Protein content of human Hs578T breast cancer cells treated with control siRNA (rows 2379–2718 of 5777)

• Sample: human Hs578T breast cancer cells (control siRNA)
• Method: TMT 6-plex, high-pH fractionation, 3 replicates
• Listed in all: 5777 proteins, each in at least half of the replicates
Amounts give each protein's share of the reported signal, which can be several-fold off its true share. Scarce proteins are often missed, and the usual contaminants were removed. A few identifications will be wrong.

rank,gene,description,abundance (ppm)
2379,CLASP1,CLIP-associating protein 1,68
2380,GTPBP1,GTP-binding protein 1,68
2381,PPAN,Suppressor of SWI4 1 homolog,68
2382,ARHGAP29,Rho GTPase-activating protein 29,68
2383,SNTB1,Beta-1-syntrophin,68
2384,RAB43,Ras-related protein Rab-43,68
2385,TMEM106B,Transmembrane protein 106B,68
2386,THOC7,THO complex subunit 7,68
2387,NECAP2,Adaptin ear-binding coat-associated protein 2,68
2388,RHOT2,Mitochondrial Rho GTPase 2,68
2389,SDF2L1,Stromal cell-derived factor 2-like protein 1,68
2390,IMP3,U3 small nucleolar ribonucleoprotein protein IMP3,68
2391,PDCD6,Programmed cell death protein 6,68
2392,FITM2,Acyl-coenzyme A diphosphatase FITM2,68
2393,MRPS18A,Large ribosomal subunit protein mL66,68
2394,GPX1,Glutathione peroxidase 1,68
2395,WDR33,pre-mRNA 3' end processing protein WDR33,68
2396,GCC2,GRIP and coiled-coil domain-containing protein 2,68
2397,SYPL1,Synaptophysin-like protein 1,67
2398,PCM1,Pericentriolar material 1 protein,67
2399,PSMB4,Proteasome subunit beta type-4,67
2400,MGAT1,"Alpha-1,3-mannosyl-glycoprotein 2-beta-N-acetylglucosaminyltransferase",67
2401,DPP3,Dipeptidyl peptidase 3,67
2402,CWC15,Spliceosome-associated protein CWC15 homolog,67
2403,ATP6V1G1,V-type proton ATPase subunit G 1,67
2404,GJA9-MYCBP,Protein GJA9-MYCBP,67
2405,WNT5A,Protein Wnt-5a,67
2406,CRYAB,Alpha-crystallin B chain,67
2407,UBE2V2,Ubiquitin-conjugating enzyme E2 variant 2,67
2408,MRPL45,"39S ribosomal protein L45, mitochondrial",67
2409,CSNK2A2,Casein kinase II subunit alpha',67
2410,CDS2,Phosphatidate cytidylyltransferase 2,67
2411,HMGN3,High mobility group nucleosome-binding domain-containing protein 3,67
2412,PRAF2,PRA1 family protein 2,67
2413,H2AC21,Histone H2A type 2-B,67
2414,ZMYND8,MYND-type zinc finger-containing chromatin reader ZMYND8,67
2415,ARFGAP1,ADP-ribosylation factor GTPase-activating protein 1,67
2416,PCID2,PCI domain-containing protein 2,66
2417,LSM14A,Protein LSM14 homolog A,66
2418,CAPN5,Calpain-5,66
2419,HZGJ,Dynein axonemal assembly factor 10,66
2420,RIOX2,Ribosomal oxygenase 2,66
2421,OGT,UDP-N-acetylglucosamine--peptide N-acetylglucosaminyltransferase 110 kDa subunit,66
2422,EPS15L1,Epidermal growth factor receptor substrate 15-like 1,66
2423,ATP11C,Phospholipid-transporting ATPase IG,66
2424,CBR3,Carbonyl reductase [NADPH] 3,66
2425,ATG9A,Autophagy-related protein 9A,66
2426,MRRF,"Ribosome-recycling factor, mitochondrial",66
2427,COX6C,Cytochrome c oxidase subunit 6C,66
2428,RBBP4,Histone-binding protein RBBP4,66
2429,AKAP17A,A-kinase anchor protein 17A,66
2430,AKAP8,A-kinase anchor protein 8,66
2431,TXNRD2,"Thioredoxin reductase 2, mitochondrial",66
2432,CCN1,CCN family member 1,66
2433,SELENOH,Selenoprotein H,66
2434,PSME3,Proteasome activator complex subunit 3,66
2435,PTDSS1,Phosphatidylserine synthase 1,66
2436,BTN2A1,Butyrophilin subfamily 2 member A1,66
2437,GAPVD1,GTPase-activating protein and VPS9 domain-containing protein 1,66
2438,ARID1A,AT-rich interactive domain-containing protein 1A,66
2439,U2AF1,Splicing factor U2AF 35 kDa subunit,66
2440,MRPS28,Small ribosomal subunit protein bS1m,66
2441,CCNYL1,Cyclin-Y-like protein 1,66
2442,ISY1,Pre-mRNA-splicing factor ISY1 homolog,65
2443,PAFAH1B3,Platelet-activating factor acetylhydrolase IB subunit alpha1,65
2444,LZTFL1,Leucine zipper transcription factor-like protein 1,65
2445,TRIM56,E3 ubiquitin-protein ligase TRIM56,65
2446,PPOX,Protoporphyrinogen oxidase,65
2447,KPNA3,Importin subunit alpha-4,65
2448,PARP4,Protein mono-ADP-ribosyltransferase PARP4,65
2449,DYNLL1,"Dynein light chain 1, cytoplasmic",65
2450,SEMA7A,Semaphorin-7A,65
2451,MAIP1,"m-AAA protease-interacting protein 1, mitochondrial",65
2452,IDH3G,"Isocitrate dehydrogenase [NAD] subunit gamma, mitochondrial",65
2453,CHCHD2,Coiled-coil-helix-coiled-coil-helix domain-containing protein 2,65
2454,UBA3,NEDD8-activating enzyme E1 catalytic subunit,65
2455,AATF,Protein AATF,65
2456,SUPV3L1,"ATP-dependent RNA helicase SUPV3L1, mitochondrial",65
2457,PROCR,Endothelial protein C receptor,65
2458,ATP6AP1,V-type proton ATPase subunit S1,65
2459,SEPT10,"Septin 10, isoform CRA_c",65
2460,ABLIM3,Actin-binding LIM protein 3,65
2461,NDUFS6,"NADH dehydrogenase [ubiquinone] iron-sulfur protein 6, mitochondrial",65
2462,EIF4G3,Eukaryotic translation initiation factor 4 gamma 3,64
2463,NCAPH,Condensin complex subunit 2,64
2464,LSM7,U6 snRNA-associated Sm-like protein LSm7,64
2465,LMAN2L,VIP36-like protein,64
2466,THEM6,Protein THEM6,64
2467,MRM3,"rRNA methyltransferase 3, mitochondrial",64
2468,TOR1B,Torsin-1B,64
2469,RPL36A,60S ribosomal protein L36a,64
2470,HDHD5,Haloacid dehalogenase-like hydrolase domain-containing 5,64
2471,UFSP2,Ufm1-specific protease 2,64
2472,TUSC3,Dolichyl-diphosphooligosaccharide--protein glycosyltransferase subunit TUSC3,64
2473,PARVB,Beta-parvin,64
2474,RPF1,Ribosome production factor 1,64
2475,LUM,Lumican,64
2476,WARS2,"Tryptophan--tRNA ligase, mitochondrial",64
2477,SORBS3,Vinexin,64
2478,POLR1B,DNA-directed RNA polymerase I subunit RPA2,64
2479,NEMP1,Nuclear envelope integral membrane protein 1,64
2480,UBE2J1,Ubiquitin-conjugating enzyme E2 J1,64
2481,TOE1,Target of EGR1 protein 1,64
2482,BCKDK,Branched-chain alpha-ketoacid dehydrogenase kinase,64
2483,CD81,Tetraspanin,64
2484,ITSN2,Intersectin-2,63
2485,ERCC3,General transcription and DNA repair factor IIH helicase/translocase subunit XPB,63
2486,SPG7,Mitochondrial inner membrane m-AAA protease component paraplegin,63
2487,SKIC8,Superkiller complex protein 8,63
2488,TOLLIP,Toll-interacting protein,63
2489,PPIG,Peptidyl-prolyl cis-trans isomerase G,63
2490,NDUFB3,NADH dehydrogenase [ubiquinone] 1 beta subcomplex subunit 3,63
2491,NEPRO,Nucleolus and neural progenitor protein,63
2492,PTPN2,Tyrosine-protein phosphatase non-receptor type 2,63
2493,SART3,"Spliceosome associated factor 3, U4/U6 recycling protein",63
2494,TOM1,Target of Myb1 membrane trafficking protein,63
2495,RIDA,2-iminobutanoate/2-iminopropanoate deaminase,63
2496,H6PD,GDH/6PGL endoplasmic bifunctional protein,63
2497,RTN3,Reticulon-3,63
2498,SLC4A1AP,Kanadaptin,63
2499,SYNC,Syncoilin,63
2500,MBD2,Methyl-CpG-binding domain protein 2,63
2501,NDUFA13,NADH dehydrogenase [ubiquinone] 1 alpha subcomplex subunit 13,63
2502,FAHD2A,"Oxaloacetate tautomerase FAHD2A, mitochondrial",63
2503,TIPRL,TIP41-like protein,63
2504,IDE,Insulin-degrading enzyme,63
2505,QRSL1,"Glutamyl-tRNA(Gln) amidotransferase subunit A, mitochondrial",63
2506,STAT6,Signal transducer and activator of transcription 6,63
2507,TRIM32,E3 ubiquitin-protein ligase TRIM32,62
2508,SPTLC2,Serine palmitoyltransferase 2,62
2509,ACOT13,Acyl-coenzyme A thioesterase 13,62
2510,AP3M1,AP-3 complex subunit mu-1,62
2511,MTX1,Metaxin-1,62
2512,DIDO1,Death-inducer obliterator 1,62
2513,CDKAL1,Threonylcarbamoyladenosine tRNA methylthiotransferase,62
2514,CRAT,Carnitine O-acetyltransferase,62
2515,PPIH,Peptidyl-prolyl cis-trans isomerase H,62
2516,ATP1B1,Sodium/potassium-transporting ATPase subunit beta-1,62
2517,AP2S1,AP-2 complex subunit sigma,62
2518,YIPF3,Protein YIPF3,62
2519,SUMF2,Sulfatase-modifying factor 2,62
2520,SEPT5,"HCG2002594, isoform CRA_c",62
2521,TRNT1,"CCA tRNA nucleotidyltransferase 1, mitochondrial",62
2522,IL6ST,Interleukin-6 receptor subunit beta,62
2523,CCDC12,"Coiled-coil domain containing 12, isoform CRA_a",62
2524,ATAD3B,ATPase family AAA domain-containing protein 3B,62
2525,NKRF,NF-kappa-B-repressing factor,62
2526,TRAM2,Translocating chain-associated membrane protein 2,62
2527,MMAB,Corrinoid adenosyltransferase MMAB,62
2528,PPP6C,Serine/threonine-protein phosphatase 6 catalytic subunit,62
2529,CYB5A,Cytochrome b5,62
2530,RELA,Transcription factor p65,62
2531,MOSPD2,Motile sperm domain-containing protein 2,62
2532,EARS2,"Nondiscriminating glutamyl-tRNA synthetase EARS2, mitochondrial",62
2533,NDUFB9,NADH dehydrogenase [ubiquinone] 1 beta subcomplex subunit 9,61
2534,SYVN1,E3 ubiquitin-protein ligase synoviolin,61
2535,VWA8,von Willebrand factor A domain-containing protein 8,61
2536,MCAT,"Malonyl-CoA-acyl carrier protein transacylase, mitochondrial",61
2537,GABARAP,Gamma-aminobutyric acid receptor-associated protein,61
2538,ADAM10,Disintegrin and metalloproteinase domain-containing protein 10,61
2539,IQGAP3,Ras GTPase-activating-like protein IQGAP3,61
2540,MRPS7,"28S ribosomal protein S7, mitochondrial",61
2541,AFAP1,Actin filament-associated protein 1,61
2542,HACD2,Very-long-chain (3R)-3-hydroxyacyl-CoA dehydratase 2,61
2543,GTF2F2,General transcription factor IIF subunit 2,61
2544,PLEKHA5,Pleckstrin homology domain-containing family A member 5,61
2545,MRPL32,Large ribosomal subunit protein bL32m,61
2546,NFU1,"NFU1 iron-sulfur cluster scaffold homolog, mitochondrial",61
2547,RBMS2,"RNA-binding motif, single-stranded-interacting protein 2",61
2548,MORF4L1,Mortality factor 4-like protein 1,61
2549,RBM10,RNA-binding protein 10,61
2550,SREK1,Splicing regulatory glutamine/lysine-rich protein 1,61
2551,IGBP1,Immunoglobulin-binding protein 1,61
2552,TMEM126A,Transmembrane protein 126A,61
2553,IST1,IST1 homolog,61
2554,POTEJ,POTE ankyrin domain family member J,61
2555,WDR5,WD repeat-containing protein 5,60
2556,OGA,Protein O-GlcNAcase,60
2557,THOC1,THO complex subunit 1,60
2558,PLK1,Serine/threonine-protein kinase PLK1,60
2559,DPF2,Zinc finger protein ubi-d4,60
2560,ALPL,"Alkaline phosphatase, tissue-nonspecific isozyme",60
2561,CCDC134,Coiled-coil domain-containing protein 134,60
2562,FDPS,Farnesyl pyrophosphate synthase,60
2563,ATP5J2-PTCD1,Protein ATP5J2-PTCD1,60
2564,OSBPL9,Oxysterol-binding protein-related protein 9,60
2565,G3BP2,Ras GTPase-activating protein-binding protein 2,60
2566,CDC42EP1,Cdc42 effector protein 1,60
2567,EDEM3,ER degradation-enhancing alpha-mannosidase-like protein 3,60
2568,INTS1,Integrator complex subunit 1,60
2569,GPS1,COP9 signalosome complex subunit 1,60
2570,TCIRG1,V-type proton ATPase 116 kDa subunit a 3,60
2571,NT5C3A,Cytosolic 5'-nucleotidase 3A,60
2572,KIDINS220,Kinase D-interacting substrate of 220 kDa,60
2573,VAC14,Protein VAC14 homolog,60
2574,MRPS25,Small ribosomal subunit protein mS25,60
2575,PIP5K1A,Phosphatidylinositol 4-phosphate 5-kinase type-1 alpha,60
2576,GYG1,Glycogenin-1,60
2577,SUMO1,Small ubiquitin-related modifier 1,60
2578,LGMN,Legumain,60
2579,VASN,Vasorin,60
2580,ACADSB,"Short/branched chain specific acyl-CoA dehydrogenase, mitochondrial",59
2581,SERPINE2,Glia-derived nexin,59
2582,NIPSNAP2,Protein NipSnap homolog 2,59
2583,PFDN1,Prefoldin subunit 1,59
2584,SAMD9,Sterile alpha motif domain-containing protein 9,59
2585,USP15,Ubiquitin carboxyl-terminal hydrolase 15,59
2586,STAT5A,Signal transducer and activator of transcription 5A,59
2587,RHOT1,Mitochondrial Rho GTPase 1,59
2588,MAPRE2,Microtubule-associated protein RP/EB family member 2,59
2589,ZC3H13,Zinc finger CCCH domain-containing protein 13,59
2590,TNS3,Tensin-3,59
2591,EML4,Echinoderm microtubule-associated protein-like 4,59
2592,OCIAD2,OCIA domain-containing protein 2,59
2593,SEC24A,Protein transport protein Sec24A,59
2594,TRRAP,Transformation/transcription domain-associated protein,59
2595,TMEM192,Transmembrane protein 192,59
2596,UBE2I,SUMO-conjugating enzyme UBC9,59
2597,GDI1,Rab GDP dissociation inhibitor alpha,59
2598,GLIPR2,Golgi-associated plant pathogenesis-related protein 1,59
2599,PEF1,Peflin,59
2600,GSDMD,"Gasdermin domain containing 1, isoform CRA_d",58
2601,ZPR1,Zinc finger protein ZPR1,58
2602,MRPL4,Large ribosomal subunit protein uL4m,58
2603,TGM2,Protein-glutamine gamma-glutamyltransferase 2,58
2604,ACP1,Low molecular weight phosphotyrosine protein phosphatase,58
2605,MAN1A2,"Mannosyl-oligosaccharide 1,2-alpha-mannosidase IB",58
2606,QSOX1,Sulfhydryl oxidase 1,58
2607,MRPL44,Large ribosomal subunit protein mL44,58
2608,LRRC8A,Volume-regulated anion channel subunit LRRC8A,58
2609,WDR74,WD repeat-containing protein 74,58
2610,CHCHD6,MICOS complex subunit MIC25,58
2611,SARS2,"Serine--tRNA ligase, mitochondrial",58
2612,ATXN2,Ataxin-2,58
2613,MAD1L1,Mitotic spindle assembly checkpoint protein MAD1,58
2614,PIGG,"GPI ethanolamine phosphate transferase 2, catalytic subunit",58
2615,FMNL3,Formin-like protein 3,58
2616,MRPL13,Large ribosomal subunit protein uL13m,58
2617,TBL1XR1,F-box-like/WD repeat-containing protein TBL1XR1,57
2618,AIDA,"Axin interactor, dorsalization-associated protein",57
2619,CCNB1,G2/mitotic-specific cyclin-B1,57
2620,DIMT1,Dimethyladenosine transferase,57
2621,ARHGAP35,Rho GTPase-activating protein 35,57
2622,DHODH,"Dihydroorotate dehydrogenase (quinone), mitochondrial",57
2623,EPN1,Epsin-1,57
2624,PRCP,Lysosomal Pro-X carboxypeptidase,57
2625,CST3,Cystatin-C,57
2626,AGPAT3,1-acyl-sn-glycerol-3-phosphate acyltransferase gamma,57
2627,LGALS3BP,Galectin-3-binding protein,57
2628,NCOA5,Nuclear receptor coactivator 5,57
2629,UCHL5,Ubiquitin carboxyl-terminal hydrolase,57
2630,TBC1D15,TBC1 domain family member 15,57
2631,SIN3A,Paired amphipathic helix protein Sin3a,57
2632,CLCN7,H(+)/Cl(-) exchange transporter 7,57
2633,ABCB8,Mitochondrial potassium channel ATP-binding subunit,57
2634,DDX56,Probable ATP-dependent RNA helicase DDX56,57
2635,DIP2B,Disco-interacting protein 2 homolog B,57
2636,CTBP1,C-terminal-binding protein 1,56
2637,RPS27,Small ribosomal subunit protein eS27,56
2638,PAIP1,Polyadenylate-binding protein-interacting protein 1,56
2639,NUP37,Nucleoporin Nup37,56
2640,NOC4L,Nucleolar complex protein 4 homolog,56
2641,CTDSPL2,CTD small phosphatase-like protein 2,56
2642,MRPL57,Large ribosomal subunit protein mL63,56
2643,NAE1,NEDD8-activating enzyme E1 regulatory subunit,56
2644,NUFIP2,FMR1-interacting protein NUFIP2,56
2645,CCDC50,Coiled-coil domain-containing protein 50,56
2646,HECW2,E3 ubiquitin-protein ligase HECW2,56
2647,BAG3,BAG family molecular chaperone regulator 3,56
2648,SEC11C,Signal peptidase complex catalytic subunit SEC11C,56
2649,GSK3B,Glycogen synthase kinase-3 beta,56
2650,AKAP8L,A-kinase anchor protein 8-like,56
2651,ZC3HC1,Zinc finger C3HC-type protein 1,56
2652,NKTR,NK-tumor recognition protein,56
2653,BET1,BET1 homolog,56
2654,C18orf32,UPF0729 protein C18orf32,56
2655,GRPEL2,"GrpE protein homolog 2, mitochondrial",56
2656,TMCO3,Transmembrane and coiled-coil domain-containing protein 3,56
2657,MYADM,Myeloid-associated differentiation marker,55
2658,NAPRT,Nicotinate phosphoribosyltransferase,55
2659,PPT1,Palmitoyl-protein thioesterase 1,55
2660,MFSD10,Major facilitator superfamily domain-containing protein 10,55
2661,GALNT7,N-acetylgalactosaminyltransferase 7,55
2662,PSME4,Proteasome activator complex subunit 4,55
2663,UGGT2,UDP-glucose:glycoprotein glucosyltransferase 2,55
2664,ATP6V0A2,V-type proton ATPase 116 kDa subunit a 2,55
2665,BAZ2A,Bromodomain adjacent to zinc finger domain protein 2A,55
2666,CBFB,Core-binding factor subunit beta,55
2667,TFB2M,"Dimethyladenosine transferase 2, mitochondrial",55
2668,TMEM115,Transmembrane protein 115,55
2669,GPAA1,GPI-anchor transamidase component GPAA1,55
2670,KIF13A,Kinesin-like protein KIF13A,55
2671,ULBP2,UL16-binding protein 2,55
2672,JPH2,Junctophilin-2,55
2673,RIC8A,Chaperone Ric-8A,55
2674,GLRX5,"Glutaredoxin-related protein 5, mitochondrial",55
2675,LYPLA2,Acyl-protein thioesterase 2,55
2676,TMEM63B,Mechanosensitive cation channel TMEM63B,55
2677,YIPF4,Protein YIPF4,55
2678,XPC,DNA repair protein complementing XP-C cells,55
2679,APOO,MICOS complex subunit MIC26,55
2680,PDCD4,Programmed cell death protein 4,55
2681,CMBL,Carboxymethylenebutenolidase homolog,55
2682,LPCAT1,Lysophosphatidylcholine acyltransferase 1,55
2683,DHX38,Pre-mRNA-splicing factor ATP-dependent RNA helicase PRP16,55
2684,GMPPB,Mannose-1-phosphate guanylyltransferase catalytic subunit beta,54
2685,PUS1,Pseudouridylate synthase 1 homolog,54
2686,RABAC1,Prenylated Rab acceptor protein 1,54
2687,TAPBP,Tapasin,54
2688,GALK1,Galactokinase,54
2689,SENP3,Sentrin-specific protease 3,54
2690,VLDLR,Very low-density lipoprotein receptor,54
2691,HDGFL3,Hepatoma-derived growth factor-related protein 3,54
2692,ZNF512B,Zinc finger protein 512B,54
2693,WASF2,Actin-binding protein WASF2,54
2694,EPHB2,Ephrin type-B receptor 2,54
2695,DNAJC16,DnaJ homolog subfamily C member 16,54
2696,CSTF3,Cleavage stimulation factor subunit 3,54
2697,ACOX3,Peroxisomal acyl-coenzyme A oxidase 3,54
2698,ANKRD17,Ankyrin repeat domain-containing protein 17,54
2699,RBM26,RNA-binding protein 26,54
2700,TRMU,Mitochondrial tRNA-specific 2-thiouridylase 1,54
2701,LRWD1,Leucine-rich repeat and WD repeat-containing protein 1,54
2702,TBC1D20,TBC1 domain family member 20,54
2703,DHTKD1,2-oxoadipate dehydrogenase complex component E1,54
2704,NIPSNAP3A,Protein NipSnap homolog 3A,54
2705,VPS45,Vacuolar protein sorting-associated protein 45,54
2706,VTI1B,Vesicle transport through interaction with t-SNAREs homolog 1B,54
2707,GFUS,GDP-L-fucose synthase,53
2708,ARHGEF17,Rho guanine nucleotide exchange factor 17,53
2709,PYM1,Partner of Y14 and mago,53
2710,USP47,Ubiquitin carboxyl-terminal hydrolase 47,53
2711,PUM1,Pumilio homolog 1,53
2712,NELFB,Negative elongation factor B,53
2713,ARL3,ADP-ribosylation factor-like protein 3,53
2714,SV2A,Synaptic vesicle glycoprotein 2A,53
2715,SRPK2,SRSF protein kinase 2,53
2716,ANKRD28,Serine/threonine-protein phosphatase 6 regulatory ankyrin repeat subunit A,53
2717,PIN1,Peptidyl-prolyl cis-trans isomerase NIMA-interacting 1,53
2718,ZMAT2,Zinc finger matrin-type protein 2,53